## mrps-17 – Small ribosomal subunit protein uS17m, Caenorhabditis elegans

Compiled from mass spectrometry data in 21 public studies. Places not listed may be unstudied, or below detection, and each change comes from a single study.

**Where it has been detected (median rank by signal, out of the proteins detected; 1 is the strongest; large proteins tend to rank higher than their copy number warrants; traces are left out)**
L4 larva; rank 1100 of 6000 (1 study)
young adult; rank 1300 of 5200 (2 studies, 770 to 1900)
whole body; rank 1400 of 5200 (6 studies, 780 to 2200)
whole organism; rank 1500 of 4100 (6 studies, 1200 to 2200)
gonad; rank 1200 of 2500 (1 study)
larva; rank 1500 of 3300 (1 study)
whole animal; rank 2000 of 5000 (3 studies, 1700 to 2100)
dauer larva; rank 1900 of 3100 (1 study)

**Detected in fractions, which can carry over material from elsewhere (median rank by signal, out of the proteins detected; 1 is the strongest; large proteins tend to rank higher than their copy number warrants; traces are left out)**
L4 larva, mitochondria; rank 1000 of 5900 (1 study)

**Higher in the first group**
insoluble fraction of lysate from non-synchronized hsp-17 deletion Caenorhabditis elegans heated at 37 °C; added Sip1 vs no added chaperone: 2.5× (n=4)

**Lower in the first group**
single whole adult Caenorhabditis elegans worms; adult day 5 vs adult day 1: 1.7× (n=11)
whole adult C. elegans worms; day 15 vs day 1 of adulthood, wild type: 2.1× (n=4)
whole adult Caenorhabditis elegans worms fed E. coli HT115; adult day 12 vs adult day 2, both control RNAi: 1.6× (n=5)

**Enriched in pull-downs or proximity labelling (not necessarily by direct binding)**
GFP-Trap pull-downs from mitochondrial fractions of Caenorhabditis elegans day 1 adults; mitoUFD pull-down vs mitoGFP control pull-down: quantified only in mitoUFD bait (n=4)
oligo(dT) pull-downs from young adult wild-type Caenorhabditis elegans worms; UV-crosslinked vs non-crosslinked oligo(dT) capture, wild type: quantified only in WT crosslinked (n=2)
oligo(dT) pull-downs from young adult vhl-1(ok161) mutant Caenorhabditis elegans worms; UV-crosslinked vs non-crosslinked oligo(dT) capture, vhl-1(ok161) mutant: quantified only in vhl-1 crosslinked (n=2)

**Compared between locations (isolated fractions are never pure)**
Caenorhabditis elegans; gonad vs intestine, single-worm tissue: 2.6× higher (n=6)
Caenorhabditis elegans; gonad vs intestine: 3.8× higher (n=3)